== Rattus norvegicus Naa38 – N(alpha)-acetyltransferase 38, NatC auxiliary subunit ==

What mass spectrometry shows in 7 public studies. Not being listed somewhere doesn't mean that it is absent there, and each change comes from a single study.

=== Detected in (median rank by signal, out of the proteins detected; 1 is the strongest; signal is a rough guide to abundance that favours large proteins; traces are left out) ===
• right atrium: #1800 of 5700 (1 study)
• left atrium: #1800 of 5600 (1 study)
• left ventricle: #2300 of 5400 (1 study)
• right ventricle: #2300 of 5300 (1 study)
• heart primordium: #3800 of 7200 (1 study)
• primitive heart tube: #3800 of 7100 (1 study)
• cardiomyocytes: #3500 of 5500 (1 study)
• neurointermediate lobe of pituitary: #4900 of 7400 (2 studies, 4600 to 5200)

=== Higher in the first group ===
• 3 days of differentiation vs undifferentiated myoblasts — membrane-enriched fraction of rat L6 myoblast cell line differentiated into myotubes — 1.4× (n=3)
• 7-day myotubes vs undifferentiated myoblasts — membrane-enriched fraction of rat L6 myoblast cell line differentiated into myotubes — 1.6× (n=3)

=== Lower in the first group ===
• Tbx18 transduction vs GFP transduction — neonatal rat ventricular myocytes in culture — 1.3× (n=5)